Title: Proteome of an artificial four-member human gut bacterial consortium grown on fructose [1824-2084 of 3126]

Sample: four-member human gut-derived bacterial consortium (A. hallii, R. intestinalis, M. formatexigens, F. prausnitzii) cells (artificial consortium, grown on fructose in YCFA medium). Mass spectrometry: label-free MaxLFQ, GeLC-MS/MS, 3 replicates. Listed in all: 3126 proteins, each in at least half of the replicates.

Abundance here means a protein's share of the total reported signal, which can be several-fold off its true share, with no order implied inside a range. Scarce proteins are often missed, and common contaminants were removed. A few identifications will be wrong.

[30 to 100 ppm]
id	protein_name	organism
aadK	Aminoglycoside 6-adenylyltransferase	Campylobacter jejuni
CS1A02G403300.1.cds1		
CS1D02G295400.1.cds1		
CS2D02G322900.1		
CS3D02G052100.1.cds1		
CS4A02G099800.1.cds1		
CS4B02G020300.1		
CS5A02G024900.2		
CS5A02G424400.1		
CS6A02G159800.1		
CS6A02G170300.1.cds1		
EET58213.1	translation initiation factor IF-2, partial	Marvinbryantia formatexigens
EET58220.1	ribosomal protein S21	Marvinbryantia formatexigens
EET58257.1	glucose-1-phosphate adenylyltransferase	Marvinbryantia formatexigens
EET58267.1	histidinol-phosphate transaminase	Marvinbryantia formatexigens
EET58765.1	pyruvate kinase	Marvinbryantia formatexigens
EET59514.1	preprotein translocase, SecA subunit	Marvinbryantia formatexigens
EET59529.1	SufB/sufD domain protein	Marvinbryantia formatexigens
EET59592.1	hypothetical protein BRYFOR_08450	Marvinbryantia formatexigens
EET59594.1	isoleucine--tRNA ligase	Marvinbryantia formatexigens
EET59598.1	low molecular weight phosphotyrosine protein phosphatase	Marvinbryantia formatexigens
EET59895.1	phosphoribosylamine--glycine ligase	Marvinbryantia formatexigens
EET60107.1	ribosomal protein S19	Marvinbryantia formatexigens
EET60191.1	co-chaperone GrpE	Marvinbryantia formatexigens
EET60211.1	argininosuccinate synthase	Marvinbryantia formatexigens
EET60705.1	hypothetical protein BRYFOR_07167	Marvinbryantia formatexigens
EET60711.1	acetaldehyde dehydrogenase (acetylating)	Marvinbryantia formatexigens
EET61200.1	ABC transporter, solute-binding protein	Marvinbryantia formatexigens
EET61270.1	glycosyl hydrolase family 3 N-terminal domain protein	Marvinbryantia formatexigens
EET61440.1	nucleotide-binding protein	Marvinbryantia formatexigens
EET61662.1	4Fe-4S binding domain protein	Marvinbryantia formatexigens
EET61699.1	hypothetical protein BRYFOR_06382	Marvinbryantia formatexigens
EET61745.1	hypothetical protein BRYFOR_06428	Marvinbryantia formatexigens
EET61771.1	DNA-directed RNA polymerase, omega subunit	Marvinbryantia formatexigens
EET61937.1	adenine phosphoribosyltransferase	Marvinbryantia formatexigens
EET62019.1	malic enzyme, NAD binding domain protein	Marvinbryantia formatexigens
EET62148.1	ABC transporter, substrate-binding protein, family 5	Marvinbryantia formatexigens
EET62232.1	CTP synthase	Marvinbryantia formatexigens
EET62235.1	ATP-dependent metallopeptidase HflB	Marvinbryantia formatexigens
EET62362.1	GTP-sensing transcriptional pleiotropic repressor CodY	Marvinbryantia formatexigens
EET62533.1	carbamate kinase	Marvinbryantia formatexigens
EET62670.1	putative enoyl-[acyl-carrier-protein] reductase II	Marvinbryantia formatexigens
EET62675.1	beta-hydroxyacyl-(acyl-carrier-protein) dehydratase FabZ	Marvinbryantia formatexigens
EET62808.1	mannonate dehydratase	Marvinbryantia formatexigens
EET62820.1	kinase, PfkB family	Marvinbryantia formatexigens
EET62833.1	hypothetical protein BRYFOR_05184	Marvinbryantia formatexigens
EET62895.1	phosphoribosylformylglycinamidine synthase	Marvinbryantia formatexigens
WP_002596328.1	type II toxin-antitoxin system YafQ family toxin	Faecalibacterium prausnitzii
WP_005343669.1	50S ribosomal protein L21	
WP_005351652.1	sulfate adenylyltransferase subunit CysD	
WP_005922676.1	hypothetical protein	Faecalibacterium prausnitzii
WP_005928716.1	HAD family phosphatase	Faecalibacterium prausnitzii
WP_005928799.1	MBL fold metallo-hydrolase	Faecalibacterium prausnitzii
WP_005929060.1	gamma carbonic anhydrase family protein	Faecalibacterium prausnitzii
WP_005929228.1	LysR family transcriptional regulator	Faecalibacterium prausnitzii
WP_005929329.1	glycosyltransferase family 2 protein	Faecalibacterium prausnitzii
WP_005929331.1	flavin reductase family protein	Faecalibacterium prausnitzii
WP_005929344.1	DUF4349 domain-containing protein	Faecalibacterium prausnitzii
WP_005929448.1	hypothetical protein	Faecalibacterium prausnitzii
WP_005929471.1	phosphoglycerate dehydrogenase	Faecalibacterium prausnitzii
WP_005929524.1	DUF4062 domain-containing protein	Faecalibacterium prausnitzii
WP_005930152.1	aminotransferase class V-fold PLP-dependent enzyme	Faecalibacterium prausnitzii
WP_005930185.1	pyridoxal phosphate-dependent aminotransferase	Faecalibacterium prausnitzii
WP_005930230.1	serine hydrolase	Faecalibacterium prausnitzii
WP_005930284.1	hypothetical protein	Faecalibacterium prausnitzii
WP_005930427.1	DUF5046 domain-containing protein	Faecalibacterium prausnitzii
WP_005930949.1	PAS domain-containing protein	Faecalibacterium prausnitzii
WP_005931038.1	transcriptional regulator	Faecalibacterium prausnitzii
WP_005931087.1	NAD-dependent epimerase/dehydratase family protein	Faecalibacterium prausnitzii
WP_005931123.1	sugar transferase	Faecalibacterium prausnitzii
WP_005931641.1	6-phospho-beta-glucosidase	Faecalibacterium prausnitzii
WP_005931771.1	ABC transporter ATP-binding protein	Faecalibacterium prausnitzii
WP_005932030.1	carboxylesterase family protein	Faecalibacterium prausnitzii
WP_005932117.1	class I SAM-dependent RNA methyltransferase	Faecalibacterium prausnitzii
WP_005932167.1	SPFH domain-containing protein	Faecalibacterium prausnitzii
WP_005932271.1	D-2-hydroxyacid dehydrogenase	Faecalibacterium prausnitzii
WP_005932346.1	septum formation inhibitor Maf	Faecalibacterium prausnitzii
WP_005932394.1	hypothetical protein	Faecalibacterium prausnitzii
WP_005932603.1	ribonuclease R	Faecalibacterium prausnitzii
WP_005932703.1	Stk1 family PASTA domain-containing Ser/Thr kinase	Faecalibacterium prausnitzii
WP_005932777.1	DUF4364 family protein	Faecalibacterium prausnitzii
WP_005932871.1	endopeptidase La	Faecalibacterium prausnitzii
WP_005932907.1	hypothetical protein	Faecalibacterium prausnitzii
WP_005932914.1	competence/damage-inducible protein A	Faecalibacterium prausnitzii
WP_005933106.1	transcription repressor NadR	Faecalibacterium prausnitzii
WP_005933461.1	RNA-binding S4 domain-containing protein	Faecalibacterium prausnitzii
WP_005933862.1	Na/Pi cotransporter family protein	Faecalibacterium prausnitzii
WP_005934358.1	TIGR03960 family B12-binding radical SAM protein	Faecalibacterium prausnitzii
WP_005934361.1	polyphosphate kinase 1	Faecalibacterium prausnitzii
WP_005934386.1	tRNA (N6-isopentenyl adenosine(37)-C2)-methylthiotransferase MiaB	Faecalibacterium prausnitzii
WP_005934387.1	transcriptional repressor	Faecalibacterium prausnitzii
WP_005934478.1	RNA methyltransferase	Faecalibacterium prausnitzii
WP_005934522.1	hypothetical protein	Faecalibacterium prausnitzii
WP_005934651.1	TrpR protein	Faecalibacterium prausnitzii
WP_005934819.1	MFS transporter	Faecalibacterium prausnitzii
WP_005934889.1	response regulator transcription factor	Faecalibacterium prausnitzii
WP_005934955.1	acyl carrier protein	Faecalibacterium prausnitzii
WP_005934960.1	hypothetical protein	Faecalibacterium prausnitzii
WP_005935028.1	ABC transporter ATP-binding protein	Faecalibacterium prausnitzii
WP_005935071.1	Bro-N domain-containing protein	Faecalibacterium prausnitzii
WP_005935115.1	hypothetical protein	Faecalibacterium prausnitzii
WP_005935190.1	ABC transporter ATP-binding protein	Faecalibacterium prausnitzii
WP_005935210.1	hypothetical protein	Faecalibacterium prausnitzii
WP_005935229.1	hypothetical protein	Faecalibacterium prausnitzii
WP_005935323.1	hypothetical protein	Faecalibacterium prausnitzii
WP_005935569.1	Holliday junction resolvase RuvX	Faecalibacterium prausnitzii
WP_005935600.1	4-(cytidine 5'-diphospho)-2-C-methyl-D-erythritol kinase	Faecalibacterium prausnitzii
WP_005935630.1	hypothetical protein	Faecalibacterium prausnitzii
WP_005935722.1	TrkA family potassium uptake protein	Faecalibacterium prausnitzii
WP_005935909.1	hypothetical protein	Faecalibacterium prausnitzii
WP_005936130.1	AAA family ATPase	Faecalibacterium prausnitzii
WP_005936231.1	hypothetical protein	Faecalibacterium prausnitzii
WP_005936481.1	sporulation protein SpoIID	Faecalibacterium prausnitzii
WP_005936589.1	hypothetical protein	Faecalibacterium prausnitzii
WP_005937979.1	translation initiation factor IF-1	
WP_006855137.1	hypothetical protein	Roseburia intestinalis
WP_006855190.1	S41 family peptidase	Roseburia intestinalis
WP_006855231.1	RNase adapter RapZ	Roseburia intestinalis
WP_006855258.1	dCMP deaminase family protein	Roseburia intestinalis
WP_006855348.1	NfeD family protein	Roseburia intestinalis
WP_006855389.1	hypothetical protein	Roseburia intestinalis
WP_006855503.1	ATP-dependent Clp protease ATP-binding subunit ClpX	Roseburia intestinalis
WP_006855512.1	L,D-transpeptidase family protein	Roseburia intestinalis
WP_006855566.1	type III-A CRISPR-associated RAMP protein Csm3	Roseburia intestinalis
WP_006855584.1	carbohydrate ABC transporter substrate-binding protein	Roseburia intestinalis
WP_006855594.1	cyclodeaminase/cyclohydrolase family protein	Roseburia intestinalis
WP_006855717.1	class I SAM-dependent RNA methyltransferase	Roseburia intestinalis
WP_006855768.1	glycoside hydrolase family 27 protein	Roseburia intestinalis
WP_006855867.1	GntR family transcriptional regulator	Roseburia intestinalis
WP_006855924.1	TrkA family potassium uptake protein	Roseburia intestinalis
WP_006855925.1	4Fe-4S dicluster domain-containing protein	Roseburia intestinalis
WP_006855927.1	cytidylate kinase-like family protein	Roseburia intestinalis
WP_006855958.1	glutamate 5-kinase	Roseburia intestinalis
WP_006855962.1	tRNA (N6-isopentenyl adenosine(37)-C2)-methylthiotransferase MiaB	Roseburia intestinalis
WP_006856057.1	30S ribosomal protein S12 methylthiotransferase RimO	Roseburia intestinalis
WP_006856071.1	ATP phosphoribosyltransferase regulatory subunit	Roseburia intestinalis
WP_006856075.1	bifunctional phosphoribosyl-AMP cyclohydrolase/phosphoribosyl-ATP diphosphatase HisIE	Roseburia intestinalis
WP_006856080.1	TIGR03960 family B12-binding radical SAM protein	Roseburia intestinalis
WP_006856081.1	radical SAM protein	Roseburia intestinalis
WP_006856133.1	division/cell wall cluster transcriptional repressor MraZ	Roseburia intestinalis
WP_006856148.1	ATP-binding cassette domain-containing protein	Roseburia intestinalis
WP_006856287.1	shikimate kinase	Roseburia intestinalis
WP_006856289.1	UDP-N-acetylglucosamine 1-carboxyvinyltransferase	Roseburia intestinalis
WP_006856352.1	VanW family protein	Roseburia intestinalis
WP_006856498.1	S1 RNA-binding domain-containing protein	Roseburia intestinalis
WP_006856572.1	D-alanyl-D-alanine carboxypeptidase	Roseburia intestinalis
WP_006856640.1	NAD-dependent epimerase/dehydratase family protein	Roseburia intestinalis
WP_006856668.1	teichoic acid biosynthesis protein	Roseburia intestinalis
WP_006856679.1	NAD-dependent epimerase/dehydratase family protein	Roseburia intestinalis
WP_006856794.1	glycoside hydrolase family 125 protein	Roseburia intestinalis
WP_006856801.1	family 20 glycosylhydrolase	Roseburia intestinalis
WP_006856974.1	hypothetical protein	Roseburia intestinalis
WP_006857017.1	polyamine aminopropyltransferase	Roseburia intestinalis
WP_006857089.1	DUF1667 domain-containing protein	
WP_006857091.1	NAD(P)/FAD-dependent oxidoreductase	Roseburia intestinalis
WP_006857210.1	cyclic pyranopterin monophosphate synthase MoaC	Roseburia intestinalis
WP_006857315.1	molybdate ABC transporter substrate-binding protein	Roseburia intestinalis
WP_006857419.1	ABC transporter substrate-binding protein	Roseburia intestinalis
WP_006857516.1	hypothetical protein	Roseburia intestinalis
WP_006857654.1	arginine repressor	Roseburia intestinalis
WP_006857673.1	cytochrome c oxidase subunit IV	Roseburia intestinalis
WP_006857727.1	fumarate hydratase	Roseburia intestinalis
WP_006857772.1	ATP synthase F1 subunit gamma	Roseburia intestinalis
WP_006857848.1	type I methionyl aminopeptidase	Roseburia intestinalis
WP_006857869.1	Trk system potassium transporter TrkA	Roseburia intestinalis
WP_006857917.1	U32 family peptidase	Roseburia intestinalis
WP_006857925.1	cysteine desulfurase	Roseburia intestinalis
WP_006857945.1	UDP-N-acetylmuramoyl-L-alanyl-D-glutamate--2,6-diaminopimelate ligase	Roseburia intestinalis
WP_006858028.1	hypothetical protein	Roseburia intestinalis
WP_006858089.1	bifunctional oligoribonuclease/PAP phosphatase NrnA	Roseburia intestinalis
WP_006858256.1	23S rRNA (uracil(1939)-C(5))-methyltransferase RlmD	Roseburia intestinalis
WP_006858258.1	DNA helicase PcrA	Roseburia intestinalis
WP_006858279.1	sugar ABC transporter permease	Roseburia intestinalis
WP_006858313.1	PhoH family protein	Roseburia intestinalis
WP_006858324.1	rod shape-determining protein MreC	Roseburia intestinalis
WP_006858383.1	hypothetical protein	
WP_006858615.1	tRNA (adenosine(37)-N6)-threonylcarbamoyltransferase complex transferase subunit TsaD	Roseburia intestinalis
WP_006858753.1	acetolactate synthase small subunit	
WP_006858831.1	ABC transporter ATP-binding protein	Roseburia intestinalis
WP_006858884.1	response regulator	Roseburia intestinalis
WP_006858960.1	thioredoxin	
WP_006859062.1	glutamate synthase subunit beta	Roseburia intestinalis
WP_006859110.1	ABC transporter permease	Roseburia intestinalis
WP_006859132.1	transcription termination factor Rho	
WP_006859456.1	hypothetical protein	Roseburia intestinalis
WP_006859478.1	hypothetical protein	
WP_006859479.1	hypothetical protein	
WP_006859481.1	class I SAM-dependent methyltransferase	
WP_008396523.1	cardiolipin synthase	Faecalibacterium prausnitzii
WP_015520659.1	HD domain-containing protein	Roseburia intestinalis
WP_015521800.1	replicative DNA helicase	Roseburia intestinalis
WP_015529844.1	helix-turn-helix transcriptional regulator	
WP_015559802.1	pyrroline-5-carboxylate reductase	Roseburia intestinalis
WP_015560537.1	molybdopterin-dependent oxidoreductase	Roseburia intestinalis
WP_015561153.1	uracil phosphoribosyltransferase	
WP_015561246.1	V-type ATP synthase subunit B	Roseburia intestinalis
WP_021906781.1	AbrB/MazE/SpoVT family DNA-binding domain-containing protein	
WP_021907074.1	BMC domain-containing protein	Anaerobutyricum hallii
WP_021908208.1	4Fe-4S dicluster domain-containing protein	Anaerobutyricum hallii
WP_021908273.1	YebC/PmpR family DNA-binding transcriptional regulator	
WP_022113162.1	hypothetical protein	Roseburia intestinalis
WP_035393213.1	hypothetical protein	Faecalibacterium prausnitzii
WP_035393303.1	dCMP deaminase family protein	Faecalibacterium prausnitzii
WP_035393308.1	tRNA threonylcarbamoyladenosine dehydratase	Faecalibacterium prausnitzii
WP_035393431.1	glycosyltransferase	Faecalibacterium prausnitzii
WP_035393471.1	histidine phosphatase family protein	Faecalibacterium prausnitzii
WP_035393594.1	transcriptional regulator	Faecalibacterium prausnitzii
WP_035393658.1	RluA family pseudouridine synthase	Faecalibacterium prausnitzii
WP_035393775.1	histidine phosphatase family protein	Faecalibacterium prausnitzii
WP_035394116.1	tRNA (cytidine(34)-2'-O)-methyltransferase	Faecalibacterium prausnitzii
WP_035394341.1	AraC family transcriptional regulator	Faecalibacterium prausnitzii
WP_035394357.1	alpha/beta hydrolase	Faecalibacterium prausnitzii
WP_035394385.1	ACT domain-containing protein	Faecalibacterium prausnitzii
WP_035394420.1	DUF2961 domain-containing protein	Faecalibacterium prausnitzii
WP_035394634.1	serine dehydratase subunit alpha family protein	Faecalibacterium prausnitzii
WP_035394822.1	InlB B-repeat-containing protein	Faecalibacterium prausnitzii
WP_035394831.1	Ig domain-containing protein	Faecalibacterium prausnitzii
WP_035394880.1	P1 family peptidase	Faecalibacterium prausnitzii
WP_035394907.1	ACT domain-containing protein	Faecalibacterium prausnitzii
WP_035394927.1	ATP-binding domain-containing protein	Faecalibacterium prausnitzii
WP_035394990.1	U32 family peptidase	Faecalibacterium prausnitzii
WP_035395023.1	ABC transporter ATP-binding protein	Faecalibacterium prausnitzii
WP_044998484.1	DUF1846 domain-containing protein	Roseburia intestinalis
WP_044998503.1	aminopeptidase	Roseburia intestinalis
WP_044998615.1	GNAT family N-acetyltransferase	Roseburia intestinalis
WP_044998653.1	tagaturonate reductase	Roseburia intestinalis
WP_044998769.1	Cys-tRNA(Pro) deacylase	Roseburia intestinalis
WP_044998809.1	hypothetical protein	Roseburia intestinalis
WP_044998864.1	glycosyltransferase	Roseburia intestinalis
WP_044999171.1	Fe-S-containing hydro-lyase	Roseburia intestinalis
WP_044999520.1	sugar ABC transporter permease	
WP_044999537.1	ribosome biogenesis GTPase YlqF	Roseburia intestinalis
WP_082210776.1	alpha/beta hydrolase	Faecalibacterium prausnitzii
WP_082210778.1	GGDEF domain-containing protein	Faecalibacterium prausnitzii
WP_096239021.1	phenylalanine--tRNA ligase subunit beta	Anaerobutyricum hallii
WP_096239185.1	ABC transporter substrate-binding protein	Anaerobutyricum hallii
WP_096239362.1	trigger factor	Anaerobutyricum hallii
WP_096239614.1	translation initiation factor IF-2	Anaerobutyricum hallii
WP_096240249.1	polyribonucleotide nucleotidyltransferase	
WP_096240966.1	phosphoribosylaminoimidazolesuccinocarboxamide synthase	Anaerobutyricum hallii
WP_096241212.1	elongation factor G	
WP_096241700.1	DNA-directed RNA polymerase subunit beta	
WP_097770595.1	amidophosphoribosyltransferase	Faecalibacterium prausnitzii
WP_097773328.1	hypothetical protein	Faecalibacterium prausnitzii
WP_099357214.1	glycoside hydrolase family 13 protein	Faecalibacterium prausnitzii
WP_099357234.1	tRNA (N(6)-L-threonylcarbamoyladenosine(37)-C(2))-methylthiotransferase MtaB	Faecalibacterium prausnitzii
WP_099357290.1	YgiQ family radical SAM protein	Faecalibacterium prausnitzii
WP_099357316.1	UDP-galactopyranose mutase	Faecalibacterium prausnitzii
WP_099357336.1	insulinase family protein	Faecalibacterium prausnitzii
WP_099357354.1	DNA-binding protein	Faecalibacterium prausnitzii
WP_118413000.1	peptide chain release factor 2	Roseburia intestinalis
WP_134523003.1	GerMN domain-containing protein	Roseburia intestinalis
WP_134523039.1	excinuclease ABC subunit UvrA	Roseburia intestinalis
WP_134523139.1	glycoside hydrolase family 65 protein	Roseburia intestinalis
WP_134523272.1	NAD(P)H-hydrate dehydratase	Roseburia intestinalis
WP_134523360.1	[FeFe] hydrogenase H-cluster radical SAM maturase HydG	Roseburia intestinalis
WP_134523391.1	insulinase family protein	Roseburia intestinalis
WP_134523412.1	bifunctional (p)ppGpp synthetase/guanosine-3',5'-bis(diphosphate) 3'-pyrophosphohydrolase	Roseburia intestinalis
WP_134523450.1	HAD family hydrolase	Roseburia intestinalis
WP_134523498.1	ATP-binding protein	Roseburia intestinalis
WP_157747402.1	hypothetical protein	Faecalibacterium prausnitzii